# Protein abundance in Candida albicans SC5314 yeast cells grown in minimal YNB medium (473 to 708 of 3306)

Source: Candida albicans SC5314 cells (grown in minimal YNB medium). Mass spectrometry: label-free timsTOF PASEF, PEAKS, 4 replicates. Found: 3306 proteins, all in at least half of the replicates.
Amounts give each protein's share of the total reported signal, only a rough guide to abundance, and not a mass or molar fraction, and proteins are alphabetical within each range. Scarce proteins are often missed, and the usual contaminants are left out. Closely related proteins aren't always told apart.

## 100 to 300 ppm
gene,protein_id,description
AAT21,Q59N40,Aspartate aminotransferase
AAT22,A0A1D8PL85,Aspartate aminotransferase
ADE4,A0A1D8PE37,Amidophosphoribosyltransferase
ADH2,O94038,Alcohol dehydrogenase 2
AGE3,A0A1D8PCP6,Age3p
AHA1,A0A1D8PU72,Aha1p
AIP5,A0A1D8PPH3,Glutaredoxin domain-containing protein
ALD6,A0A1D8PM94,methylmalonate-semialdehyde dehydrogenase (CoA acylating)
ARD,A0A1D8PPB1,D-arabinitol 2-dehydrogenase [ribulose-forming]
ARF2,Q5AND9,ADP-ribosylation factor
ARP3,Q59Z11,Actin-related protein 3
ASR1,A0A1D8PEZ0,Asr1p
ATP18,A0A1D8PG50,F1F0 ATP synthase subunit i
BDF1,Q5A4W8,Bromodomain-containing factor 1
BIO2,A0A1D8PS33,biotin synthase
BLP1,P0CT51,Blood-induced peptide 1
CAALFM_CR10140WA,A0A1D8PU51,"NADH-ubiquinone oxidoreductase 78 kDa subunit, mitochondrial"
CBF5,O43101,H/ACA ribonucleoprotein complex subunit CBF5
CBP1,P31225,Corticosteroid-binding protein
CCT7,Q59YH4,T-complex protein 1 subunit eta
CCT8,Q5AB74,CCT-theta
CDC3,A0A1D8PD83,Septin
CKS1,Q59LQ4,Cyclin-dependent kinases regulatory subunit
COX13,Q5ALV9,Cytochrome c oxidase subunit
CPY1,A0A1D8PRC2,Carboxypeptidase
CRN1,A0A1D8PQZ0,Coronin
CUE5,A0A1D8PDI5,Ubiquitin-binding protein
CYT1,A0A1D8PHA3,"Cytochrome b-c1 complex catalytic subunit, mitochondrial"
DBP2,Q59LU0,ATP-dependent RNA helicase DBP2
DCK1,A0A1D8PH11,Dck1p
DEF1,Q5AMM4,RNA polymerase II degradation factor 1
DHH1,Q5AAW3,ATP-dependent RNA helicase DHH1
DOA1,A0A1D8PEM3,Doa1p
ECE1,Q07730,Extent of cell elongation protein 1
ECM4,A0A1D8PS56,Omega-class glutathione transferase
ELF1,A0A1D8PTY4,Elf1p
ERG12,A0A1D8PEL1,Mevalonate kinase
ERG6,O74198,Sterol 24-C-methyltransferase
ERO1,A0A1D8PER8,ER oxidoreductin
ETR1,A0A1D8PIW1,enoyl-[acyl-carrier-protein] reductase
FDH1,Q59QN6,Formate dehydrogenase
FES1,Q59NN8,Hsp70 nucleotide exchange factor FES1
FET34,A0A1D8PPC9,Ferroxidase
FPR3,Q59VR3,FK506-binding protein 3
FRE10,Q59PA1,ferric-chelate reductase (NADPH)
GAL10,A0A1D8PCN0,Bifunctional UDP-glucose 4-epimerase/aldose 1-epimerase
GAL7,A0A1D8PCM2,Galactose-1-phosphate uridylyltransferase
GCD11,Q5AGF6,protein-synthesizing GTPase
GCD6,P87163,Translation initiation factor eIF2B subunit epsilon
GCN1,A0A1D8PIR2,Gcn1p
GCV1,A0A1D8PPW9,Aminomethyltransferase
GET3,P0CB54,ATPase GET3
GLO1,Q5ABB2,Lactoylglutathione lyase
GLO3,Q5A7M1,ADP-ribosylation factor GTPase-activating protein
GLR1,Q59NQ5,Glutathione reductase
GST2,Q5AFB4,Gst2p
GUT1,Q59KQ1,glycerol kinase
HAL22,Q59XQ1,"3'(2'),5'-bisphosphate nucleotidase 2"
HCR1,Q5ACM9,Eukaryotic translation initiation factor 3 subunit J
HGT1,A0A1D8PCL1,High-affinity glucose transporter 1
HGT7,A0A1D8PG81,Hgt7p
HMT1,Q5A943,Protein-arginine omega-N methyltransferase
HNT1,Q59WG0,Adenosine 5'-monophosphoramidase HNT1
HOG1,Q92207,Mitogen-activated protein kinase HOG1
IFR2,A0A1D8PSE7,Ifr2p
ILV2,A0A1D8PJF9,Acetolactate synthase
LAP41,A0A1D8PJE0,Metalloaminopeptidase
LEU2,A0A1D8PQK5,3-isopropylmalate dehydrogenase
LKH1,Q59NB8,Leucine aminopeptidase 2
LYS4,Q5A644,"Homoaconitase, mitochondrial"
MAE1,Q5A4M2,Malate dehydrogenase (Oxaloacetate-decarboxylating)
MAM33,A0A1D8PRG4,Mam33p
MEF1,Q5AL45,"Elongation factor G, mitochondrial"
MET10,A0A1D8PIF6,Sulfite reductase subunit alpha
MET14,Q5A500,Adenylyl-sulfate kinase
MIS12,A0A1D8PRL4,Mis12p
MKK2,A0A1D8PHG7,Mitogen-activated protein kinase kinase
MLP1,A0A1D8PL86,Mlp1p
MMD1,A0A1D8PDX5,Isoleucine biosynthesis protein
MRP7,A0A1D8PRG0,"54S ribosomal protein L2, mitochondrial"
MTR10,A0A1D8PNS3,Mtr10p
MXR1,Q5AD39,peptide-methionine (S)-S-oxide reductase
MYO2,Q5AKW2,Myosin 2
NAP1,Q5AAI8,Nucleosome assembly protein 1
NDH51,Q59TD5,"NADH dehydrogenase [ubiquinone] flavoprotein 1, mitochondrial"
NFS1,P87185,"Cysteine desulfurase, mitochondrial"
NMA111,A0A1D8PCD2,Pro-apoptotic serine protease NMA111
NOG1,A0A1D8PKD3,Nucleolar GTP-binding protein 1
NPL3,A0A1D8PFV4,mRNA-binding protein
NSP1,A0A1D8PGV7,FG-nucleoporin
OFR1,Q5A784,Ofr1p
orf19.10235,A0A1D8PLN3,T-complex protein 1 subunit delta
orf19.10505,A0A1D8PCX5,Aminotran_5 domain-containing protein
orf19.10540,Q5AI30,"37S ribosomal protein S24, mitochondrial"
orf19.10571,A0A1D8PD11,Inclusion body protein
orf19.10693,A0A1D8PNB1,Ubiquitin-like domain-containing protein
orf19.10835,A0A1D8PCG4,Glycogenin glucosyltransferase
orf19.10846,Q5A8Z9,DUF5353 domain-containing protein
orf19.10979,A0A1D8PPV6,Translation initiation factor IF-2
orf19.10984,A0A1D8PPW1,Mitochondrial 37S ribosomal protein RSM23
orf19.11860,Q5A006,Coatomer subunit zeta
orf19.11873,A0A1D8PSI3,WD_REPEATS_REGION domain-containing protein
orf19.11992,Q59TB4,Eukaryotic translation initiation factor 3 subunit M
orf19.12397,Q5AL46,cysteine--tRNA ligase
orf19.12424,A0A1D8PFM7,FAR1 domain-containing protein
orf19.12521,A0A1D8PE45,Nicotinate-nucleotide pyrophosphorylase [carboxylating]
orf19.12551,A0A1D8PEA9,TOG domain-containing protein
orf19.12590,A0A1D8PRB2,DUF2415 domain-containing protein
orf19.12651,A0A1D8PR80,Ran guanyl-nucleotide exchange factor
orf19.12829,Q5A5N0,Uroporphyrinogen decarboxylase
orf19.13065,A0A1D8PQ54,Antisense-enhancing sequence 1
orf19.13205,A0A1D8PGT0,Protein-arginine N-methyltransferase
orf19.13256,A0A1D8PGN9,Importin N-terminal domain-containing protein
orf19.13551,Q59RQ1,MICOS complex subunit MIC12
orf19.13985,Q59R27,Mitochondrial presequence protease
orf19.2168.3,A0A1D8PI76,Protein YOP1
orf19.36.1,A0A1D8PHQ3,Antitoxin
orf19.4952.1,A0A1D8PFM9,peptidylprolyl isomerase
orf19.5689,A0A1D8PMT6,Coatomer subunit epsilon
orf19.5917.5,A0A1D8PK11,RNA-binding protein
orf19.6612,A0A1D8PTZ6,Probable electron transfer flavoprotein subunit beta
orf19.6898.1,A0A1D8PQU3,L51_S25_CI-B8 domain-containing protein
orf19.7140,A0A1D8PRK7,Catechol O-methyltransferase
orf19.7152,A0A1D8PRJ1,PALP domain-containing protein
orf19.7214,A0A1D8PFV8,17-beta-hydroxysteroid dehydrogenase-like protein
orf19.7263,A0A1D8PFY5,Putative Xaa-Pro dipeptidase
orf19.7297,A0A1D8PTV7,Putative cystathionine beta-lyase
orf19.7310,A0A1D8PTW2,Meiotic sister chromatid recombination protein 1
orf19.7357,A0A1D8PKB0,Phosphopantothenate--cysteine ligase
orf19.7489.3,A0A1D8PRQ4,Bola-like protein
orf19.7731,Q59WW7,Glutathione peroxidase
orf19.7816,A0A1D8PH91,Mitochondrial 37S ribosomal protein MRP51
orf19.8088,A0A1D8PT66,Ubiquitin-specific protease
orf19.8128,Q5A6Q6,Mitochondrial 37S ribosomal protein NAM9
orf19.8214,A0A1D8PN05,Nrd1 complex RNA-binding subunit
orf19.8222,Q59X88,NMT1 domain-containing protein
orf19.8316,A0A1D8PT92,DUF1776-domain-containing protein
orf19.8334,A0A1D8PT83,Septicolysin
orf19.8510,Q5AHA6,AMP deaminase
orf19.8920,A0A1D8PRB0,Aldo-keto reductase superfamily protein
orf19.8935,Q59YH1,Glucosamine_iso domain-containing protein
orf19.8967,A0A1D8PIF0,RRM domain-containing protein
orf19.8972,Q59YD2,DUF866-domain-containing protein
orf19.9276,Q5AJ84,SCP2 domain-containing protein
orf19.9362,Q59P08,Glyoxylate reductase
orf19.9445,A0A1D8PHW0,Sedoheptulose-bisphosphatase
orf19.9697,A0A1D8PQF9,Probable electron transfer flavoprotein subunit alpha
orf19.9840,Q59WJ7,Protein GVP36
orf19.9899,A0A1D8PTD8,Thiosulfate sulfurtransferase
OSH3,Q59TM0,Oxysterol-binding protein related protein
OSM2,Q5AKX2,Fumarate reductase
PEX19,Q5A330,Pex19p
PHO15,Q59WC5,4-nitrophenylphosphatase
PHO88,A0A1D8PTX9,Pho88p
PHR2,O13318,pH-responsive protein 2
PLD1,A0A1D8PF62,Phospholipase
PNG2,A0A1D8PHH2,Png2p
PR26,Q5A0L8,Proteasome regulatory particle base subunit
PRD1,Q5A2A7,Metalloendopeptidase
PRE10,A0A1D8PQW1,Proteasome core particle subunit alpha 7
PRE2,Q59Z65,proteasome endopeptidase complex
PRE4,A0A1D8PNC8,Proteasome subunit beta
PRE5,A0A1D8PRH6,Proteasome core particle subunit alpha 6
PRE9,Q5AEB8,Proteasome core particle subunit alpha 3
PRO2,Q5ADR2,glutamate-5-semialdehyde dehydrogenase
PTC2,A0A1D8PRZ8,Type 2C protein phosphatase
PUP2,Q59PZ1,Proteasome core particle subunit alpha 5
PUT2,Q5AK46,Multifunctional fusion protein
QCR7,Q5ABS1,"Cytochrome b-c1 complex subunit 7, mitochondrial"
RAD23,A0A1D8PGE3,UV excision repair protein RAD23
RAS1,Q59XU5,Ras-like protein 1
RFA1,Q5ACX4,Replication protein A subunit
RIB3,Q5A3V6,"3,4-dihydroxy-2-butanone 4-phosphate synthase"
RIM1,Q5AA01,Single-stranded DNA-binding protein
RIP1,A0A1D8PJX3,"Cytochrome b-c1 complex subunit Rieske, mitochondrial"
RNR21,Q5A0L0,Ribonucleotide-diphosphate reductase subunit
RPA135,A0A1D8PQM4,DNA-directed RNA polymerase subunit beta
RPA190,A0A1D8PEX3,DNA-directed RNA polymerase subunit
RPF1,Q5AFD8,rRNA-binding ribosome biosynthesis protein
RPL34B,A0A1D8PDZ1,Large ribosomal subunit protein eL34
RPL82,A0A1D8PF11,Large ribosomal subunit protein eL8A
RPN3,A0A1D8PD15,Proteasome regulatory particle lid subunit
RPN6,A0A1D8PLW8,Proteasome regulatory particle lid subunit
RPN7,A0A1D8PTV0,Proteasome regulatory particle lid subunit
RPN9,A0A1D8PGA6,Proteasome regulatory particle lid subunit
RPO41,A0A1D8PCA4,DNA-directed RNA polymerase
RPT1,Q5A2A0,Proteasome regulatory particle base subunit
RPT2,A0A1D8PIV7,Proteasome regulatory particle base subunit
RPT4,Q5A6S2,Proteasome regulatory particle base subunit
RPT5,A0A1D8PMQ4,Proteasome regulatory particle base subunit
RPT6,A0A1D8PI93,Proteasome regulatory particle base subunit
RSC8,A0A1D8PFW3,RSC chromatin remodeling complex subunit RSC8
RVB1,Q5A0W7,RuvB-like helicase 1
RVB2,Q5AGZ9,RuvB-like helicase 2
SCL1,A0A1D8PJ20,Proteasome core particle subunit alpha 1
SDH2,Q59QN7,"Succinate dehydrogenase [ubiquinone] iron-sulfur subunit, mitochondrial"
SEC14,P46250,SEC14 cytosolic factor
SEC23,Q5A455,Protein transport protein SEC23
SEC7,Q5ANF9,Arf family guanine nucleotide exchange factor
SEM1,A0A1D8PMQ0,26S proteasome complex subunit SEM1
SER1,Q59P52,Phosphoserine aminotransferase
SGT2,Q5A0I8,Sgt2p
SHP1,A0A1D8PS15,Protein phosphatase regulator
SIM1,Q5AKU5,Secreted beta-glucosidase SIM1
SLA2,A0A1D8PRF5,Sla2p
SPT5,Q5ALX3,Transcription elongation factor SPT5
SSD1,Q5AK62,Virulence protein SSD1
SSN6,Q5ADP3,Transcription regulator
STE24,A0A1D8PL01,CAAX prenyl protease
STF2,A0A1D8PG09,Stf2p
SUI1,Q59LQ6,Translation initiation factor eIF1
SUI2,Q5AAU7,Translation initiation factor eIF2 subunit alpha
SUI3,A0A1D8PRJ6,Translation initiation factor eIF2 subunit beta
SUP35,Q59YE8,Eukaryotic peptide chain release factor GTP-binding subunit
TCP1,Q59QB7,T-complex protein 1 subunit alpha
THR1,Q92209,Homoserine kinase
TIF11,Q5A5P8,Eukaryotic translation initiation factor 4C
TIF4631,A0A1D8PI73,Translation initiation factor eIF4G
TIF5,A0A1D8PNF5,Translation initiation factor eIF5
TIF6,Q59L13,Eukaryotic translation initiation factor 6
TIM9,Q59R24,Mitochondrial import inner membrane translocase subunit TIM9
TIP120,Q5ADW3,Cullin-associated NEDD8-dissociated protein 1
TOM1,A0A1D8PGT3,HECT-type E3 ubiquitin transferase
TOM70,Q59LZ5,Protein channel
TPD3,Q5ADN1,Protein phosphatase 2A structural subunit
TRP2,A0A1D8PS03,anthranilate synthase
TRP4,A0A1D8PMR2,Anthranilate phosphoribosyltransferase
TRP99,A0A1D8PDN3,Trp99p
VMA10,Q59U85,V-type proton ATPase subunit G
VMA13,A0A1D8PSX0,V-type proton ATPase subunit H
VPS1,A0A1D8PN45,Dynamin-like GTPase
VPS27,Q5ABD9,Vacuolar protein sorting-associated protein 27
WRS1,Q5A3P4,tryptophan--tRNA ligase
YHB1,Q59MV9,Flavohemoprotein
YKT6,Q5AI79,Synaptobrevin homolog YKT6
ZPR1,Q5A934,Zinc finger-containing protein